**hisZ (ATP phosphoribosyltransferase regulatory subunit), Pseudomonas aeruginosa [Q9HUM5]**

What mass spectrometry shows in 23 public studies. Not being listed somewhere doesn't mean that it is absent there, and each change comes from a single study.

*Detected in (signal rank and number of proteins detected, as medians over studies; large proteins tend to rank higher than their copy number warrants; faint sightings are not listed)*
- pellicle biofilm; #160 of 1800 (1 study)
- cultured cells; #520 of 2600 (20 studies, middle half 470 to 660)
- cultured cells (Pseudomonas aeruginosa with Pseudomonas phage phiKZ); #720 of 3000 (2 studies, 560 to 890)
- intracellular in epithelial cells (Pseudomonas aeruginosa with Homo sapiens); #880 of 4200 (1 study)
- cultured cells (Pseudomonas aeruginosa with Pseudomonas phage WCHPA-P1); #1300 of 3400 (1 study)

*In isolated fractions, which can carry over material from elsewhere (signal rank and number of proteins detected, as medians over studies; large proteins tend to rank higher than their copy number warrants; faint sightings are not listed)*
- cultured cells, soluble fraction; #480 of 2200 (1 study)

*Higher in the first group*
- nutrient-replete growth vs 48 h nitrogen starvation — Pseudomonas aeruginosa UCBPP-PA14 cells in MOPS minimal medium — 1.5× (n=4)